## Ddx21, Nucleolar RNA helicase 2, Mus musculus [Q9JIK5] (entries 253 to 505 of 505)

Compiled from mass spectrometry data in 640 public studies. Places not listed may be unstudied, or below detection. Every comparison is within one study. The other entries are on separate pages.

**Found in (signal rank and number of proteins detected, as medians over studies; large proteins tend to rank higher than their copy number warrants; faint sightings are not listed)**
• calvarial osteoblasts — rank 2100 of 4800 (1 study)
• tendon — rank 1900 of 3600 (1 study)
• gonadal adipose tissue — rank 2500 of 6400 (1 study)
• cortical cultures (Mus musculus with Human alphaherpesvirus 1) — rank 2100 of 4100 (1 study)
• heart — rank 2300 of 4700 (14 studies, middle half 1600 to 2500)
• cerebral microvessels — rank 1600 of 2300 (1 study)
• cerebellum — rank 2700 of 6300 (6 studies, 1200 to 3500)
• hippocampal neurons — rank 2900 of 7300 (2 studies, 2400 to 3400)
• granulosa cells — rank 1900 of 3200 (1 study)
• dorsal root ganglion — rank 3000 of 7900 (3 studies, 2800 to 3300)
• skeletal muscle — rank 2100 of 3800 (5 studies, 750 to 2700)
• brown adipose tissue — rank 2600 of 6000 (5 studies, 760 to 3400)
• GT1-7 cells — rank 2100 of 3700 (1 study)
• skin fibroblasts — rank 2500 of 5400 (1 study)
• soleus muscle — rank 2500 of 4900 (4 studies, 2200 to 2800)
• muscle-tendon junction — rank 2100 of 3400 (1 study)
• mini-oocytes — rank 2800 of 6000 (1 study)
• reprogrammed hepatocytes — rank 2200 of 3800 (1 study)
• brain — rank 2900 of 6500 (16 studies, middle half 2500 to 3600)
• sciatic nerve — rank 3000 of 6700 (4 studies, 2700 to 3300)
• synovial fluid cells — rank 2100 of 3100 (1 study)
• epididymal white adipose tissue — rank 2800 of 5500 (4 studies, 1300 to 3800)
• left atrium — rank 2700 of 5300 (2 studies, 2600 to 2900)
• right atrium — rank 2800 of 5500 (2 studies, 2600 to 3000)
• striatum — rank 3100 of 6500 (3 studies, 2600 to 4000)
• right ventricle — rank 2700 of 4900 (3 studies, 2700 to 3100)
• hippocampus — rank 3200 of 6600 (9 studies, middle half 3000 to 3800)
• dentate gyrus granule cell layer — rank 2400 of 3700 (1 study)
• prefrontal cortex — rank 3200 of 6200 (3 studies, 2700 to 3800)
• left ventricle — rank 2900 of 4900 (4 studies, 2500 to 3000)
• midbrain — rank 2900 of 5100 (1 study)
• sperm — rank 2900 of 4700 (2 studies, 2800 to 2900)
• thalamus — rank 4000 of 8800 (1 study)
• circle of Willis — rank 2800 of 4000 (1 study)
• cerebral cortex — rank 4100 of 6900 (6 studies, 450 to 4700)
• mammary xenograft tumor (Homo sapiens with Mus musculus) — rank 4600 of 8100 (1 study)

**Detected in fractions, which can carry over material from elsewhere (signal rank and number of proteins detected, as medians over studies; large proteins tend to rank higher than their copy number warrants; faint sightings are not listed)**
• C2C12 cells, nucleus — rank 21 of 5800 (1 study)
• embryonic stem cells, nuclear extract — rank 16 of 3200 (2 studies, 9 to 23)
• embryonic stem cells, chromatin — rank 16 of 3400 (6 studies, 11 to 66)
• pluripotent stem cells, chromatin — rank 26 of 5600 (1 study)
• embryonic fibroblasts, chromatin gradient fraction 2 — rank 27 of 1900 (1 study)
• early differentiated embryonic stem cells, chromatin — rank 45 of 4200 (1 study)
• epiblast stem cells, chromatin — rank 46 of 4000 (1 study)
• embryonic stem cells, nucleus — rank 56 of 4200 (3 studies, 27 to 57)
• liver, pericentric heterochromatin — rank 67 of 2100 (1 study)
• embryonic stem cells, mitotic chromosomes — rank 89 of 3100 (1 study)
• leptotene/zygotene spermatocytes, chromatin — rank 67 of 1700 (1 study)
• embryonic fibroblasts, chromatin gradient fraction 4 — rank 75 of 1900 (1 study)
• hepatic stellate cells, membranes — rank 120 of 3900 (1 study)
• embryonic fibroblasts, chromatin gradient fraction 3 — rank 67 of 990 (1 study)
• primary hepatocytes, insoluble fraction — rank 110 of 2200 (1 study)
• testis, 80S ribosomes — rank 94 of 1300 (1 study)
• neocortex, polysomes — rank 120 of 2000 (1 study)
• iKras PDAC cells, RNA-bound proteins (OOPS interface) — rank 130 of 2200 (1 study)
• embryonic stem cells, acid-extracted histones — rank 76 of 720 (2 studies, 40 to 110)
• embryonic stem cells, ribosome-associated proteins — rank 89 of 730 (1 study)
• neocortex, 80S ribosomes — rank 160 of 2200 (1 study)
• induced regulatory T cells, cell surface — rank 170 of 2400 (1 study)
• forebrain excitatory neurons, nucleus — rank 170 of 2100 (1 study)
• embryonic stem cells, cytosol — rank 220 of 3300 (1 study)
• small intestinal epithelial cells, membranes — rank 330 of 6400 (1 study)
• MH-S cells, extracellular vesicles — rank 280 of 4300 (1 study)
• liver, nucleus — rank 230 of 2800 (1 study)
• mesothelial cells, membranes — rank 340 of 6000 (1 study)
• retina outer nuclear layer, outer nuclear layer — rank 250 of 3200 (1 study)
• embryonic stem cells, ribosome pellet — rank 120 of 730 (1 study)
• RAW264.7 cells, phagosomes — rank 240 of 2800 (1 study)
• embryonic tissues, ribosomes — rank 110 of 570 (1 study)
• Neuro-2a cells, insoluble fraction — rank 140 of 800 (1 study)
• liver, extracellular matrix — rank 290 of 2800 (1 study)
• cytotoxic T cells, culture medium — rank 190 of 1000 (1 study)
• cytotoxic T cells, extracellular vesicles — rank 240 of 1500 (1 study)
• macrophages, ribosomes — rank 260 of 1400 (1 study)
• stem cells, chromatin — rank 470 of 4300 (1 study)
• iKras PDAC cells, OOPS organic phase — rank 370 of 2600 (1 study)
• T-cell blasts, exosomes — rank 460 of 3100 (1 study)
• bone marrow, membranes — rank 780 of 8500 (1 study)
• hepatic stellate cells, cytosol — rank 480 of 3100 (1 study)
• pancreas, soluble fraction — rank 580 of 4000 (1 study)
• liver, post-nuclear supernatant — rank 570 of 3800 (1 study)
• small intestinal epithelial cells, cytosol — rank 670 of 4900 (1 study)
• T-cell blasts, T-cell immunological synaptosomes — rank 560 of 3300 (1 study)
• brain, pericentric heterochromatin — rank 550 of 2800 (1 study)
• retina photoreceptor segments, photoreceptor segments — rank 580 of 3000 (1 study)
• bone marrow-derived dendritic cells, phagosomes — rank 500 of 2300 (1 study)
• heart left ventricle, soluble fraction — rank 910 of 5500 (1 study)
• bone marrow, cytoplasm — rank 1100 of 7300 (1 study)
• E0771 LM2 cells, plasma membrane — rank 770 of 3300 (1 study)
• mesothelial cells, cytosol — rank 870 of 4200 (1 study)
• pachytene/diplotene/diakinesis spermatocytes, chromatin — rank 610 of 2000 (1 study)
• SCLC cells, extracellular vesicles — rank 660 of 2300 (1 study)
• primary hepatocytes, culture medium — rank 790 of 2900 (1 study)
• C2C12 cells, cytoplasm — rank 1400 of 6900 (1 study)
• retina, membranes — rank 1100 of 4200 (1 study)
• brown adipose tissue, mitochondria — rank 1300 of 4300 (1 study)
• liver, nuclear extract — rank 1800 of 6500 (1 study)
• cerebral cortex, synaptoneurosomes — rank 2200 of 8600 (1 study)
• gonadal white adipocytes, culture medium — rank 2000 of 6900 (1 study)
• brain microvessels, microvascular fragments — rank 2400 of 9100 (1 study)

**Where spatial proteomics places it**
• nucleolus — kidney, liver
• nucleus, non-chromatin — E14TG2a cells

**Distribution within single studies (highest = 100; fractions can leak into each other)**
• blastocyst 100, morula 34, 8-cell embryo 2, 4-cell embryo 1
• liver 100, kidney 78, brain 35
• blastocyst 100, morula 70, 8-cell embryo 46, 4-cell embryo 16, down to MII oocytes 2
• liver pericentric heterochromatin 100, liver nucleus 22, brain pericentric heterochromatin 7, brain nucleus 1
• microglia 100, BV-2 cells 80, cultured microglia 21
• cerebellum 100, hippocampus 65, cerebral cortex 45
• liver 100, kidney 83, brain 40
• bone marrow 100, spleen 88, small intestine 68, stomach 50, down to brain 14
• paw skin 100, sciatic nerve 24, dorsal root ganglion 21, dorsal spinal cord 11
• fractions of neural stem cells: nucleus 100, whole 11, cytosol 10
• cerebellum 100, olfactory bulb 65, septum 43, tectum 41, down to frontal cortex 35
• fractions of 4T1 cells: small extracellular vesicles 100, blebbisomes 69, large extracellular vesicles 50, 2800 g pellet 19, down to motile vesicles 16

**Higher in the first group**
• mouse oocytes and preimplantation embryos; 8-cell embryo vs 4-cell embryo: 2.8-fold (n=3)
• primary B cells from mouse lymph nodes, activated in culture; LPS + IL-4 stimulation vs naive: 3.1-fold (n=3)
• primary B cells from mouse lymph nodes; activated vs naive: 3.5-fold (n=3)
• CD19+ B cells sorted from lymph nodes of adult C57BL/6 mice; LPS and IL-4 (24 h) vs naive: 2.7-fold (n=3)
• splenic CD23+ B cells from mice, purified and stimulated in vitro; TLR9 ligand added vs none, in Rock1 knockout B cells stimulated with anti-IgM and anti-CD40: 1.3-fold (n=4)
• B cells purified from lymph nodes of adult C57BL/6 mice; anti-CD40 (40 h) vs naive: 1.8-fold (n=3)
• B cells purified from lymph nodes of adult C57BL/6 mice; anti-CD40 + IL-4 (40 h) vs naive: 2.4-fold (n=3)
• B cells purified from lymph nodes of adult C57BL/6 mice; anti-IgM (40 h) vs naive: 2.6-fold (n=3)
• B cells purified from lymph nodes of adult C57BL/6 mice; anti-IgM + anti-CD40 (40 h) vs naive: 3-fold (n=3); this study has 2 more such comparisons
• blastocysts from C57BL/6J female x PWK/PhJ male mice, cultured in vitro from 8-cell embryos vs full-grown oocytes of C57BL/6J female mice; blastocyst vs full-grown oocyte: quantified only in Blastocyst (n=2)
• flow-sorted bone marrow neutrophils of adult mice; Candida albicans infection (5 days) vs PBS injection: 1.8-fold (n=3)
• sorted CD45-intermediate B220-intermediate IgM-negative pro- and pre-B cell precursors from bone marrow of mice; leukemia with homozygous mutant IL7R vs control pro/pre-B cells: 1.5-fold (n=3)
• C2C12 mouse myotubes; sorafenib vs DMSO: 1.7-fold (n=3)
• naive CD4 T cells sorted from lymph nodes of mice; 24 h anti-CD3/CD28 activation vs resting, wild type: 2.2-fold (n=3)
• primary CD4+ T cells from mice transduced with an empty vector; CD3/CD28 activation for 24 h vs non-stimulated, empty vector: 1.6-fold (n=4)
• primary CD4+ T cells from mice transduced with an empty vector; CD3/CD28 activation for 48 h vs non-stimulated, empty vector: 1.8-fold (n=4)
• activated CD8+ T cells from mice; NAE1 knockout vs wild type: 1.9-fold (n=4)
• CD8+ T cells from wild-type mice; CD3/CD28 stimulation for 48 h vs not stimulated, Foxk1 knockout: 2-fold (n=4)
• isolated colonic epithelial cells of mice; Citrobacter rodentium infection (14 days) vs uninfected, in Dhps floxed mice: 1.9-fold (n=4)
• EpCAM+ colonic epithelial cells sorted from distal colon of C57BL/6 mice; wild-type C. rodentium-attached cells (6 dpi) vs uninfected: 1.9-fold (n=3)
• EpCAM+ colonic epithelial cells sorted from distal colon of C57BL/6 mice; CRM12 C. rodentium-attached cells (6 dpi) vs uninfected: 2.1-fold (n=3)
• mouse embryonic fibroblasts and early iPSC colonies during reprogramming with Yamanaka factors; CYLD-deficient vs wild-type, day 3 of reprogramming: 1.5-fold (n=3)
• mouse embryonic fibroblasts and early iPSC colonies during reprogramming with Yamanaka factors; CYLD-deficient vs wild-type, day 4 of reprogramming: 2-fold (n=3)
• mouse embryonic fibroblasts and early iPSC colonies during reprogramming with Yamanaka factors; day 3 vs day 0 of reprogramming, wild-type: 1.8-fold (n=3)
• mouse embryonic fibroblasts and early iPSC colonies during reprogramming with Yamanaka factors; day 3 vs day 0 of reprogramming, CYLD-deficient: 1.7-fold (n=3)
• mouse embryonic stem cells (E14TG2a) differentiated towards epiblast-like cells; 48 h of epiblast-like cell induction vs untreated: 1.6-fold (n=4)
• mouse embryonic stem cells (E14TG2a) differentiated towards epiblast-like cells; 72 h of epiblast-like cell induction vs untreated: 1.6-fold (n=4)
• mouse E14Tg2a embryonic stem cells; serum/LIF steady state vs 2iL ground state: 2-fold (n=3)
• mouse E14Tg2a embryonic stem cells; 2iL to serum/LIF for 3 days vs 2iL: 1.7-fold (n=3)
• mouse E14Tg2a embryonic stem cells; 2iL to serum/LIF for 7 days vs 2iL: 1.6-fold (n=3)
• ribosome-associated proteins enriched by RAPIDASH from mouse E14 embryonic stem cells vs ribosome-containing sucrose cushion pellet from mouse E14 embryonic stem cells; RAPIDASH eluate vs sucrose cushion pellet: 1.5-fold (n=3)
• epididymal visceral white adipose tissue of mice; 8 weeks high-fat diet vs 8 weeks regular chow: 3.6-fold (n=5)
• epididymal visceral white adipose tissue of mice; 4 weeks high-fat diet then 4 weeks chow vs 8 weeks regular chow: 4.4-fold (n=5)
• hearts of 26-day-old Bud23 fl/fl mice; Bud23 knockout (Mck-Cre) vs Cre-negative littermate control: 2.2-fold (n=3)
• heart of young mice; cardiac-specific Cox10 knockout vs wild type: 1.4-fold (n=5)
• hippocampus of adult male C57BL/6N mice; pilocarpine-induced status epilepticus vs mock treatment, both 24 h after, diazepam given to both: 1.4-fold (n=4)
• immortalized bone-marrow-derived macrophages from mice; Pam3CSK4 (100 ng/mL, 6 h) vs untreated: 1.8-fold (n=3)
• immortalized bone-marrow-derived macrophages from mice; extracellular Kdo2-lipid A (1 ng/mL, 24 h) vs untreated: 1.6-fold (n=3)
• immortalized bone-marrow-derived macrophages from mice; Pam3CSK4 priming then transfected Kdo2-lipid A vs untreated: 1.9-fold (n=3)
• immortalized bone-marrow-derived macrophages from mice; Pam3CSK4 priming then transfected lipid IVa vs untreated: 1.8-fold (n=3)
• immortalized mouse macrophages with CRISPR MARCKS knockout; LPS (24 h) vs untreated, in MARCKS knockout cells: 1.6-fold (n=3)
• intestinal epithelial cells isolated from the colon of mice; wild-type Citrobacter rodentium infection vs uninfected: 1.9-fold (n=2)
• kidney of male mice; ischemia-reperfusion injury vs sham, both on control diet: 2-fold (n=3)
• kidney of male mice; ischemia-reperfusion injury vs sham, both on methionine-deprived diet: 1.5-fold (n=3)
• liver of BALB/c nude mice; SEKI melanoma xenograft cachexia vs tumour-free controls, females: 1.3-fold (n=2)
• liver of LAP-tTA/tetO-MYC mice; MYC-driven hepatocellular carcinoma (MYC on) vs normal liver (MYC off): 5.6-fold (n=9)
• liver of mice; liver-specific Lonp1 knockout vs wild type: 2.6-fold (n=3)
• lung of adult male C57BL/6 mice; LPS vs saline control: 1.6-fold (n=3)
• lung of adult male C57BL/6 mice; LPS plus insulin vs saline control: 1.7-fold (n=3)
• mouse MBEC4 brain microvascular endothelial cells; low arginine vs normal arginine medium, both with DMSO: 1.8-fold (n=3)
• mouse MBEC4 brain microvascular endothelial cells; low arginine vs normal arginine medium, both with GCN2iB: 1.8-fold (n=3)
• mouse embryonic fibroblast (MEF) cells; osmotic stress (sucrose 450 mosm/L, 24 h) vs control medium, both mock transfected: 1.6-fold (n=5)
• mouse embryonic fibroblast (MEF) cells; osmotic stress (sucrose 450 mosm/L, 24 h) vs control medium, both Bpgm knockdown: 1.5-fold (n=5)
• mouse oocytes and pre-implantation embryos, zona pellucida removed; morula vs 8-cell embryo: 19-fold (n=2)
• naive CD4+ T cells purified from spleens of mice; 24 h activation with anti-CD3/CD28 vs resting, young mice: 2.4-fold (n=3)
• primary hepatocytes isolated from liver of adult male C57BL/6NTac mice and 2D-cultured vs liver of adult male C57BL/6NTac mice; 24 h 2D culture of primary hepatocytes vs whole liver: 2.2-fold (n=8)
• right ventricle of mice; Pkp2 conditional knockout vs control: 1.8-fold (n=5)
• sorted male germ cells from mouse testis; round spermatids vs late diplotene spermatocytes: 1.7-fold (n=3)
• sciatic nerve of 4-week-old male mice; spared nerve injury vs sham surgery, 14 days after: 1.5-fold (n=6)
• flow-sorted splenic CD4+ T cells from Plasmodium chabaudi-infected mice at day 6 of infection; activated (CD11a-positive) vs control (CD11a-negative) CD4+ T cells, in P2rx7 knockout mice: 1.6-fold (n=3)

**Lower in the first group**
• secreted proteins in concentrated culture supernatant of mouse 9091 pancreatic cancer cells; trametinib plus nintedanib (3 days) vs untreated: 1.8-fold (n=3)
• secreted proteins in concentrated culture supernatant of mouse 9091 pancreatic cancer cells; trametinib plus nintedanib (7 days) vs untreated: 1.8-fold (n=3)
• cytoplasmic fraction of bone marrow cells from INR leukemic mice co-cultured with bone marrow endothelial cells; Compound 27 Elovl1 inhibitor (5 days) vs vehicle: 1.7-fold (n=3)
• membrane fraction of bone marrow cells from INR leukemic mice co-cultured with bone marrow endothelial cells; Compound 27 Elovl1 inhibitor (7 days) vs vehicle: 1.6-fold (n=3)
• brain of C57BL/6J mice; 4 weeks vs 1 week of age: 2.5-fold (n=9)
• EpCAM+ colonic epithelial cells sorted from distal colon of C57BL/6 mice; C. rodentium-attached vs non-attached cells, wild-type infection at 6 dpi: 1.8-fold (n=3)
• EpCAM+ colonic epithelial cells sorted from distal colon of C57BL/6 mice; C. rodentium-attached vs non-attached cells, CRM12 infection at 6 dpi: 1.4-fold (n=3)
• cultured dorsal root ganglion explants of adult wild-type mice; oxaliplatin (50 uM, 48 h) vs vehicle: 2-fold (n=4)
• cultured dorsal root ganglion explants of adult wild-type mice; oxaliplatin (25 uM, 48 h) vs vehicle: 1.7-fold (n=4)
• chromatin purified by SPACE from 46C mouse embryonic stem cells; 2i + LIF medium vs serum + LIF medium: 2.4-fold (n=2)
• mouse EPP2 pancreatic cancer cells with doxycycline-induced Cas9; Ctu1 knockout vs control, both with 50 nM rapamycin: 1.5-fold (n=5)
• mouse EPP2 pancreatic cancer cells with doxycycline-induced Cas9; 50 nM rapamycin (40 h) vs DMSO in Ctu1 knockout cells: 1.7-fold (n=5)
• mouse EPP2 pancreatic cancer cells with doxycycline-induced Cas9; 50 nM rapamycin (40 h) vs DMSO in Elp3 knockout cells: 1.7-fold (n=5)
• mouse embryonic stem cell-derived gastruloids; 48 h vs 0 h: 1.5-fold (n=3)
• mouse H2.35 liver epithelial cells; 10 µM remdesivir vs infected DMSO control: 1.5-fold (n=3)
• neutrophils differentiated from mouse Hoxb8 cells for 4 days vs mouse Hoxb8 cell-derived progenitors, before differentiation; day 4 neutrophils vs day 0 progenitors, control cells: 3.4-fold (n=3)
• mini-gut organoids grown from mouse Lgr5+ intestinal stem cells in Matrigel; differentiated enterocyte-like state (Wnt inhibition with IWP-2) vs crypt-like state (Wnt stimulation with CHIR99021): 3.3-fold (n=3)
• mini-gut organoids grown in Matrigel from mouse Lgr5+ intestinal stem cells; differentiated (Wnt inhibition, IWP-2) vs crypt-like (Wnt stimulation, CHIR99021): 3.3-fold (n=3)
• kidney of C57BL/6J mice; 4 weeks vs 1 week of age: 1.7-fold (n=10)
• quiescent primary lung fibroblasts from mice, grown to confluence in culture; 450 mOsm/l medium vs 350 mOsm/l control, both at 37 °C: 1.4-fold (n=2)
• mouse lung tumor-derived cells expressing Eml4-Alk variant 1; lorlatinib vs DMSO: 1.7-fold (n=4)
• mouse lung tumor-derived cells expressing Eml4-Alk variant 3; lorlatinib vs DMSO: 2-fold (n=4)
• macrophages differentiated in culture from mouse Hoxb8 progenitors with M-CSF; LPS (100 ng/ml, 24 h) vs untrained: 1.7-fold (n=4)
• macrophages differentiated in culture from mouse Hoxb8 progenitors with M-CSF; poly(I:C) (10 µg/ml, 24 h) vs untrained: 1.9-fold (n=4)
• mouse MH22a hepatoma cells; tirapazamine-resistant subline (kept in 5 µM tirapazamine) vs parental line: 1.3-fold (n=3)
• purified monocytic myeloid-derived suppressor cells differentiated ex vivo from bone marrow of C57BL/6 mice vs ex vivo differentiated bone marrow-derived myeloid cells of C57BL/6 mice cultured in B16F0-MCSF conditioned medium; monocytic MDSC vs TAM: 6-fold (n=3)
• mouse prostate cancer MPC3 cells; RNF185 shRNA knockdown vs empty pLKO vector control: 1.8-fold (n=3)
• oocytes isolated from mouse ovaries; postnatal day 5 vs day 2: 1.7-fold (n=6)
• oocytes isolated from mouse ovaries; postnatal day 15 vs day 10: 2.8-fold (n=6)
• islets of Langerhans from young adult mice; beta-cell Atg7 knockout vs littermate control: 1.4-fold (n=3)
• primary myoblasts isolated from mouse gastrocnemius muscle and expanded in culture; ERK inhibitor (24 h) vs DMSO: 2-fold (n=3)
• triceps muscle of mice; exercise training vs sedentary: 2.4-fold (n=5)

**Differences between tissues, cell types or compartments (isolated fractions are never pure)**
• extracellular vesicles from mouse 4T1 breast cancer cells; MoVes vs small EVs: 5.4-fold lower (n=3)
• extracellular vesicles from mouse 4T1 breast cancer cells; MoVes vs large EVs: 3.5-fold lower (n=3)
• Mus musculus brain; pericentric heterochromatin vs whole nuclei, brain: 10-fold higher (n=3)
• Mus musculus; brain capillary fraction vs whole brain lysate: 3.4-fold higher (n=4)
• Mus musculus; isolated brain endothelial cells vs full brain tissue: 6.2-fold higher (n=4)
• Salmonella-infected cecal mucosa of adult C57BL/6 mice, laser-capture microdissected, day 3 after infection; FnBPA5-positive vs FnBPA5-negative regions: 2.8-fold lower (n=4)
• Mus musculus; cerebellum vs frontal cortex: 2.8-fold higher (n=8)
• Mus musculus; secretory progenitors and deep crypt secretory cells vs stem cells: 2.1-fold lower (n=3)
• Mus musculus; dorsal spinal cord vs dorsal root ganglia: 1.9-fold lower (n=6)
• fractions of E14 mouse embryonic stem cells; nuclear extract vs cytosolic fraction: 5.6-fold higher (n=2)
• Mus musculus; villi vs crypts, both pair-fed: 2.4-fold lower (n=7)
• Mus musculus; kidney vs brain: 2.2-fold higher (n=2)
• Mus musculus; kidney vs brain: 2.1-fold higher (n=2)
• Mus musculus nuclear extract; kidney vs liver, ZT4: 3.7-fold lower (n=3)
• Mus musculus nuclear extract; kidney vs liver, ZT7: 1.8-fold lower (n=3)
• Mus musculus; liver vs brain: 2.9-fold higher (n=2)
• Mus musculus; liver vs brain: 2.5-fold higher (n=2)
• Mus musculus nuclear extract; lung vs liver, ZT7: 2.5-fold lower (n=3)
• Mus musculus; mesangial cells vs endothelial cells: 1.9-fold lower (n=5)
• mouse neural stem cells; nucleus vs whole cell input: 9-fold higher (n=4)
• mouse neural stem cells; nucleus vs cytosol: 10-fold higher (n=4)
• Mus musculus; podocytes vs endothelial cells: 1.5-fold lower (n=5)
• Mus musculus; preCFU-E vs preMegE, both wild type: 1.6-fold higher (n=3)
• Mus musculus; outer nuclear layer vs photoreceptor segments, in control mice: 2.6-fold higher (n=6)
• Mus musculus T-cell blasts; TIS vs parental cell lysate: 15-fold lower (n=3)
• Mus musculus T-cell blasts; exosomes vs parental cell lysate: 2.4-fold lower (n=3)
• Mus musculus T-cell blasts; TIS vs parental cell lysate: 3.8-fold lower (n=3)
• Mus musculus T-cell blasts; exosomes vs parental cell lysate: 3.1-fold lower (n=3)

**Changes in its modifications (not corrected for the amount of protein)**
• S118 phosphorylation (Q9JIK5): mouse Ba/F3 pro-B cells expressing JAK2; JAK2 V617F vs wild-type JAK2, both untreated: 1.7-fold higher (n=4)
• S118 phosphorylation (Q9JIK5): mouse Ba/F3 pro-B cells expressing JAK2; ruxolitinib and EPO vs EPO alone, wild-type JAK2: 1.6-fold higher (n=4)
• S118 phosphorylation (Q9JIK5): hippocampus of adult male C57BL/6N mice; pilocarpine-induced status epilepticus vs mock treatment, both 24 h after, diazepam given to both: 1.6-fold higher (n=4)
• S118 phosphorylation (Q9JIK5): liver of adult male fasted mice with inducible hepatocyte-specific Lkb1 deletion or Cre-negative Lkb1 flox littermate controls; hepatocyte Lkb1 knockout vs wild type, fasted: quantified only in Lkb1 KO fasted (n=4)
• S155 phosphorylation (Q9JIK5): mouse Ba/F3 pro-B cells expressing JAK2; JAK2 V617F vs wild-type JAK2, both untreated: quantified only in WT untreated (n=4)
• S155 phosphorylation (Q9JIK5): mouse Ba/F3 cells expressing FLT3-ITD with the insertion in the juxtamembrane domain; quizartinib (24 h) vs untreated: 2.1-fold lower (n=4)
• S155 phosphorylation (Q9JIK5): hippocampus of adult male C57BL/6N mice; pilocarpine-induced status epilepticus vs mock treatment, both 24 h after, diazepam given to both: 1.5-fold higher (n=4)
• S192 phosphorylation (Q9JIK5): mouse Ba/F3 pro-B cells expressing JAK2; EPO vs untreated, wild-type JAK2: quantified only in WT untreated (n=4)
• S192 phosphorylation (Q9JIK5): mouse Ba/F3 cells expressing FLT3-ITD with the insertion in the juxtamembrane domain; quizartinib (24 h) vs untreated: 2.4-fold lower (n=4)
• S192 phosphorylation (Q9JIK5): hippocampus of adult male C57BL/6N mice; pilocarpine-induced status epilepticus vs mock treatment, both 24 h after, diazepam given to both: 1.5-fold higher (n=4)
• S236 phosphorylation (Q9JIK5): hippocampus of adult male C57BL/6N mice; pilocarpine-induced status epilepticus vs mock treatment, both 24 h after, diazepam given to both: 1.5-fold higher (n=4)
• S243 phosphorylation (Q9JIK5): hippocampus of adult male C57BL/6N mice; pilocarpine-induced status epilepticus vs mock treatment, both 24 h after, diazepam given to both: 1.6-fold higher (n=4)
• S243 phosphorylation (Q9JIK5): quiescent primary lung fibroblasts from mice, grown to confluence in culture; 450 mOsm/l medium vs 350 mOsm/l control, both at 37 °C: 1.4-fold lower (n=2)
• S245 phosphorylation (Q9JIK5): hippocampus of adult male C57BL/6N mice; pilocarpine-induced status epilepticus vs mock treatment, both 24 h after, diazepam given to both: 1.5-fold higher (n=4)
• S245 phosphorylation (Q9JIK5): quiescent primary lung fibroblasts from mice, grown to confluence in culture; 450 mOsm/l medium vs 350 mOsm/l control, both at 37 °C: 2-fold lower (n=2)
• S245 phosphorylation (Q9JIK5): quiescent primary lung fibroblasts from mice, grown to confluence in culture; 32 °C vs 37 °C, both in 350 mOsm/l medium: 1.3-fold lower (n=2)
• S538 phosphorylation (Q9JIK5): mouse Ba/F3 pro-B cells expressing JAK2; EPO vs untreated, wild-type JAK2: 1.8-fold higher (n=4)
• S538 phosphorylation (Q9JIK5): mouse Ba/F3 pro-B cells expressing JAK2; ruxolitinib and EPO vs EPO alone, wild-type JAK2: 2.7-fold lower (n=4)
• S538 phosphorylation (Q9JIK5): mouse Ba/F3 pro-B cells expressing JAK2 V617F; Ybx1 shRNA knockdown vs non-targeting shRNA: 2.5-fold higher (n=4)
• S64 phosphorylation (Q9JIK5): quiescent primary lung fibroblasts from mice, grown to confluence in culture; 450 mOsm/l medium vs 350 mOsm/l control, both at 37 °C: 1.6-fold lower (n=2)